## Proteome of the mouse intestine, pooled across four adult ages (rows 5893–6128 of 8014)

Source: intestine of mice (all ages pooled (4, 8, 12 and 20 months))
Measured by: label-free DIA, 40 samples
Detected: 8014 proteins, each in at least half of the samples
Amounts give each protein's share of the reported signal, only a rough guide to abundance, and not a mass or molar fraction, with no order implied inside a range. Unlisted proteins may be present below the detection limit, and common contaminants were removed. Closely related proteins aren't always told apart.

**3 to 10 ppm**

| gene | name |
| --- | --- |
| 2310061I04Rik | RIKEN cDNA 2310061I04 gene |
| Aasdhppt | L-aminoadipate-semialdehyde dehydrogenase-phosphopantetheinyl transferase |
| Abca13 | ATP-binding cassette sub-family A member 13 |
| Abcc9 | ATP-binding cassette sub-family C member 9 |
| Abhd2 | Monoacylglycerol lipase ABHD2 |
| Acox2 | Peroxisomal acyl-coenzyme A oxidase 2 |
| Acsl4 | Long-chain-fatty-acid--CoA ligase 4 |
| Adamdec1 | ADAM DEC1 |
| Agap3 | Arf-GAP with GTPase, ANK repeat and PH domain-containing protein 3 |
| Agt | Angiotensinogen |
| Alkbh5 | RNA demethylase ALKBH5 |
| Anapc5 | Anaphase-promoting complex subunit 5 |
| Anapc7 | Anaphase-promoting complex subunit 7 |
| Antxr2 | Anthrax toxin receptor 2 |
| Ap5m1 | AP-5 complex subunit mu-1 |
| Aplp2 | Amyloid beta precursor like protein 2 |
| Apol9a | Apol9a protein |
| Arfgef3 | Brefeldin A-inhibited guanine nucleotide-exchange protein 3 |
| Arhgap21 | Rho GTPase-activating protein 21 |
| Arid1b | AT-rich interactive domain-containing protein 1B |
| Armt1 | Damage-control phosphatase ARMT1 |
| Arvcf | Splicing regulator ARVCF |
| Ascc1 | Activating signal cointegrator 1 complex subunit 1 |
| Atg9a | Autophagy-related protein 9A |
| Atp2b3 | Calcium-transporting ATPase |
| B3glct | Beta-1,3-glucosyltransferase |
| Bdp1 | Transcription factor TFIIIB component B'' homolog |
| Bmp2k | BMP-2-inducible protein kinase |
| Borcs7 | BLOC-1-related complex subunit 7 |
| Brd8 | Bromodomain-containing protein 8 |
| Bri3 | Membrane protein BRI3 |
| C1qb | Complement C1q subcomponent subunit B |
| C1s1 | Complement C1s-1 subcomponent |
| Ccdc127 | Coiled-coil domain-containing protein 127 |
| Cdc42ep1 | Cdc42 effector protein 1 |
| Cdk17 | Cyclin-dependent kinase 17 |
| Cdk18 | Cyclin-dependent kinase 18 |
| Cep43 | Centrosomal protein 43 |
| Cfap36 | Cilia- and flagella-associated protein 36 |
| Chst4 | Carbohydrate sulfotransferase 4 |
| Chuk | Inhibitor of nuclear factor kappa-B kinase subunit alpha |
| Cldn4 | Claudin-4 |
| Cldnd1 | Claudin domain-containing protein 1 |
| Commd7 | COMM domain-containing protein 7 |
| Copz2 | Coatomer subunit zeta-2 |
| Cracr2a | EF-hand calcium-binding domain-containing protein 4B |
| Cryzl2 | Quinone oxidoreductase-like protein 2 |
| Csf1r | Macrophage colony-stimulating factor 1 receptor |
| Cwc25 | Pre-mRNA-splicing factor CWC25 homolog |
| Cyp4f13 | Cytochrome P450 CYP4F13 |
| Dapk2 | Death-associated protein kinase 2 |
| Dcaf5 | DDB1- and CUL4-associated factor 5 |
| Ddx27 | Probable ATP-dependent RNA helicase DDX27 |
| Dennd2d | DENN domain-containing protein 2D |
| Dennd6a | Protein DENND6A |
| Dnmt3a | DNA (cytosine-5)-methyltransferase 3A |
| Dnttip1 | Deoxynucleotidyltransferase terminal-interacting protein 1 |
| Dock6 | Dedicator of cytokinesis protein 6 |
| Elf1 | ETS-related transcription factor Elf-1 |
| Elmo2 | Engulfment and cell motility protein 2 |
| Epm2aip1 | EPM2A-interacting protein 1 |
| Exoc6b | Exocyst complex component 6B |
| Fam210b | Protein FAM210B, mitochondrial |
| Fbxl15 | F-box/LRR-repeat protein 15 |
| Fbxo7 | F-box only protein 7 |
| Fcgr4 | Low affinity immunoglobulin gamma Fc region receptor III-A |
| Fer1l6 | Fer-1-like 6 (C. elegans) |
| Flrt3 | Leucine-rich repeat transmembrane protein FLRT3 |
| Fmnl2 | Formin-like protein 2 |
| Foxo1 | Forkhead box protein O1 |
| Fsd1l | FSD1-like protein |
| Fsip2 | Fibrous sheath-interacting protein 2 |
| Fut2 | Galactoside alpha-(1,2)-fucosyltransferase 2 |
| Fxyd3 | FXYD domain-containing ion transport regulator 3 |
| Gatb | Glutamyl-tRNA(Gln) amidotransferase subunit B, mitochondrial |
| Gkn1 | Gastrokine-1 |
| Gmip | GEM-interacting protein |
| Gnl3 | Guanine nucleotide-binding protein-like 3 |
| Gorab | RAB6-interacting golgin |
| Gpr89 | Golgi pH regulator |
| Gramd1b | Protein Aster-B |
| Gramd1c | Protein Aster-C |
| Gtf3c5 | General transcription factor 3C polypeptide 5 |
| Guf1 | Translation factor Guf1, mitochondrial |
| Heatr3 | HEAT repeat-containing protein 3 |
| Hells | Lymphocyte-specific helicase |
| Hemk2 | Methyltransferase HEMK2 |
| Hhatl | Protein-cysteine N-palmitoyltransferase HHAT-like protein |
| Ift20 | Intraflagellar transport protein 20 homolog |
| Ighv1-78 | Immunoglobulin heavy variable 1-78 |
| Ighv5-12 | Immunoglobulin heavy variable 5-12 |
| Ighv5-9-1 | Immunoglobulin heavy variable 5-9-1 |
| Ighv7-1 | Immunoglobulin heavy variable 7-1 |
| Igkv6-32 | Immunoglobulin kappa variable 6-32 |
| Ikzf3 | Zinc finger protein Aiolos |
| Ing4 | Inhibitor of growth protein 4 |
| Islr | Immunoglobulin superfamily containing leucine-rich repeat protein |
| Itgae | Integrin alpha-E |
| Itpkc | Inositol-trisphosphate 3-kinase C |
| Kctd10 | BTB/POZ domain-containing adapter for CUL3-mediated RhoA degradation protein 3 |
| Kin | DNA/RNA-binding protein KIN17 |
| Lmbrd1 | Lysosomal cobalamin transport escort protein LMBD1 |
| Lsm14b | Protein LSM14 homolog B |
| Ltbp1 | Latent-transforming growth factor beta-binding protein 1 |
| Ltv1 | Protein LTV1 homolog |
| Lyrm7 | Complex III assembly factor LYRM7 |
| Lysmd3 | LysM and putative peptidoglycan-binding domain-containing protein 3 |
| Lyz2 | Lysozyme C-2 |
| Marf1 | Meiosis regulator and mRNA stability factor 1 |
| Mblac1 | Metallo-beta-lactamase domain-containing protein 1 |
| Mettl9 | Protein-L-histidine N-pros-methyltransferase |
| Mib1 | E3 ubiquitin-protein ligase MIB1 |
| Mid1ip1 | Mid1-interacting protein 1 |
| Mkrn2 | E3 ubiquitin-protein ligase makorin-2 |
| Mkrn2os | Makorin, ring finger protein 2, opposite strand |
| Mmtag2 | Multiple myeloma tumor-associated protein 2 homolog |
| Mob3c | MOB kinase activator 3C |
| Mphosph6 | M-phase phosphoprotein 6 |
| Mpv17 | Mitochondrial inner membrane protein Mpv17 |
| Mrc2 | C-type mannose receptor 2 |
| Mtmr1 | Phosphatidylinositol-3-phosphate phosphatase MTMR1 |
| Mtmr7 | Phosphatidylinositol-3-phosphate phosphatase MTMR7 |
| Myo7a | Unconventional myosin-VIIa |
| Mzt2 | Mitotic-spindle organizing protein 2 |
| Nags | N-acetylglutamate synthase, mitochondrial |
| Naip2 | Baculoviral IAP repeat-containing protein 1b |
| Nbeal2 | Neurobeachin-like protein 2 |
| Ncoa1 | Nuclear receptor coactivator 1 |
| Ndufaf8 | NADH dehydrogenase [ubiquinone] 1 alpha subcomplex assembly factor 8 |
| Nf1 | Neurofibromin |
| Nf2 | Merlin |
| Ngrn | Neugrin |
| Nmd3 | 60S ribosomal export protein NMD3 |
| Nme7 | Nucleoside diphosphate kinase homolog 7 |
| Noa1 | Nitric oxide-associated protein 1 |
| Nol6 | Nucleolar protein 6 |
| Nol7 | U3 small nucleolar RNA-associated protein NOL7 |
| Nol8 | Nucleolar protein 8 |
| Nsmce2 | E3 SUMO-protein ligase NSE2 |
| Nudt12 | NAD-capped RNA hydrolase NUDT12 |
| Nvl | Nuclear valosin-containing protein-like |
| Ocrl | Inositol polyphosphate 5-phosphatase OCRL |
| Orai1 | Calcium release-activated calcium channel protein 1 |
| Osbpl6 | Oxysterol-binding protein-related protein 6 |
| P01654 | Ig kappa chain V-III region PC 2880/PC 1229 |
| P2rx1 | P2X purinoceptor 1 |
| Pan3 | PAN2-PAN3 deadenylation complex subunit Pan3 |
| Parp2 | Poly [ADP-ribose] polymerase 2 |
| Pcbp3 | Poly(rC)-binding protein 3 |
| Pcdh7 | Protocadherin 7 |
| Pcif1 | mRNA (2'-O-methyladenosine-N(6)-)-methyltransferase |
| Pdpk1 | 3-phosphoinositide-dependent protein kinase 1 |
| Peak1 | Inactive tyrosine-protein kinase PEAK1 |
| Pex1 | Peroxisomal ATPase PEX1 |
| Phc2 | Polyhomeotic-like protein 2 |
| Phf2 | Lysine-specific demethylase PHF2 |
| Phf6 | PHD finger protein 6 |
| Pick1 | PRKCA-binding protein |
| Pigbos1 | Pigb opposite strand 1 |
| Pik3cb | Phosphatidylinositol 4,5-bisphosphate 3-kinase catalytic subunit beta isoform |
| Pkp4 | Plakophilin-4 |
| Plcg1 | 1-phosphatidylinositol 4,5-bisphosphate phosphodiesterase gamma-1 |
| Plek2 | Pleckstrin-2 |
| Plpp6 | Polyisoprenoid diphosphate/phosphate phosphohydrolase PLPP6 |
| Pogz | Pogo transposable element with ZNF domain |
| Pola1 | DNA polymerase alpha catalytic subunit |
| Pop1 | Processing of 1, ribonuclease P/MRP family, (S. cerevisiae) |
| Ppp1r8 | Nuclear inhibitor of protein phosphatase 1 |
| Ptpre | Receptor-type tyrosine-protein phosphatase epsilon |
| Pyhin1 | Pyrin and HIN domain-containing protein 1 |
| Q3TQI7 | Splicing factor C9orf78 homolog |
| Ramac | RNA guanine-N7 methyltransferase activating subunit |
| Rbm38 | RNA-binding protein 38 |
| Rchy1 | RING finger and CHY zinc finger domain-containing protein 1 |
| Rell1 | RELT-like protein 1 |
| Riok3 | Serine/threonine-protein kinase RIO3 |
| Rnf141 | RING finger protein 141 |
| Rnf214 | RING finger protein 214 |
| Ror2 | Tyrosine-protein kinase transmembrane receptor ROR2 |
| rp9 | Retinitis pigmentosa 9 protein homolog |
| Rpp40 | Ribonuclease P protein subunit p40 |
| Rps6kb2 | Ribosomal protein S6 kinase beta-2 |
| Rsrp1 | Arginine/serine-rich protein 1 |
| Rtkn | Rhotekin |
| Rxra | Retinoic acid receptor RXR-alpha |
| Sbf1 | Myotubularin-related protein 5 |
| Sgsm3 | Small G protein signaling modulator 3 |
| Siglec1 | Sialoadhesin |
| Slc25a42 | Mitochondrial coenzyme A transporter SLC25A42 |
| Slc51a | Organic solute transporter subunit alpha |
| Slu7 | Pre-mRNA-splicing factor SLU7 |
| Smap | Small acidic protein |
| Smim12 | Small integral membrane protein 12 |
| Snrk | SNF-related serine/threonine-protein kinase |
| Sowahc | Ankyrin repeat domain-containing protein SOWAHC |
| Spout1 | 28S rRNA (uridine-N(3))-methyltransferase |
| Srgap2 | SLIT-ROBO Rho GTPase-activating protein 2 |
| Sytl2 | Synaptotagmin-like protein 2 |
| Taf12 | Transcription initiation factor TFIID subunit 12 |
| Taok1 | Serine/threonine-protein kinase TAO1 |
| Tbxas1 | Thromboxane-A synthase |
| Tecpr1 | Tectonin beta-propeller repeat-containing protein 1 |
| Terf2 | Telomeric repeat-binding factor 2 |
| Tex2 | Testis-expressed protein 2 |
| Them6 | Protein THEM6 |
| Thg1l | Probable tRNA(His) guanylyltransferase |
| Timm17a | Mitochondrial import inner membrane translocase subunit Tim17-A |
| Tmc4 | Voltage-gated chloride channel TMC4 |
| Tmed11 | Transmembrane emp24 domain-containing protein 11 |
| Tmem186 | Transmembrane protein 186 |
| Tmem223 | Transmembrane protein 223 |
| Tmem50b | Transmembrane protein 50B |
| Tmppe | Transmembrane protein with metallophosphoesterase domain |
| Tnfrsf1a | Tumor necrosis factor receptor superfamily member 1A |
| Tomm20 | Mitochondrial import receptor subunit TOM20 homolog |
| Tor2a | Torsin-2A |
| Trappc6a | Trafficking protein particle complex subunit 6A |
| Trex1 | Three-prime repair exonuclease 1 |
| Trim26 | Tripartite motif-containing protein 26 |
| Trim65 | E3 ubiquitin-protein ligase TRIM65 |
| Trmt61a | tRNA (adenine(58)-N(1))-methyltransferase catalytic subunit TRMT61A |
| Tsc2 | Tuberin |
| Ttc19 | Tetratricopeptide repeat protein 19, mitochondrial |
| Ttc5 | Tetratricopeptide repeat protein 5 |
| Ttc7a | Tetratricopeptide repeat protein 7A |
| Ubr1 | E3 ubiquitin-protein ligase UBR1 |
| Ugt1a9 | UDP-glucuronosyltransferase 1A9 |
| Vezf1 | Vascular endothelial zinc finger 1 |
| Wdr3 | WD repeat-containing protein 3 |
| Wdr55 | WD repeat-containing protein 55 |
| Wipi1 | WD repeat domain phosphoinositide-interacting protein 1 |
| Wiz | Protein Wiz |
| Xrcc1 | DNA repair protein XRCC1 |
| Zer1 | Protein zer-1 homolog |
| Zhx2 | Zinc fingers and homeoboxes protein 2 |
| Zwint | Outer kinetochore KNL1 complex subunit ZWINT |